Title: Uncharacterized protein At5g18230 (At5g18230), Arabidopsis thaliana [AT5G18230]

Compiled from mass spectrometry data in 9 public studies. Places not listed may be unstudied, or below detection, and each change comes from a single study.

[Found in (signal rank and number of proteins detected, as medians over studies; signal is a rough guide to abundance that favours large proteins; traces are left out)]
leaf [no. 2200 of 3600 (2 studies, 1700 to 2700)]
whole plant [no. 2500 of 4300 (2 studies, 2100 to 2900)]
seedling [no. 2700 of 4900 (4 studies, 1300 to 3300)]
leaf epidermis [no. 2400 of 3700 (1 study)]

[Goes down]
carbon starvation vs control with carbon, in Arabidopsis thaliana Col-0 plants: 9.1× (n=4)
carbon starvation vs control with carbon, in atg5 knockout, in Arabidopsis thaliana plants: 4.3× (n=4)
carbon starvation vs control with carbon, in atg7 knockout, in Arabidopsis thaliana plants: 2.5× (n=4)
carbon starvation vs control with carbon, in atg8 nine-gene mutant, in Arabidopsis thaliana plants: 3.8× (n=4)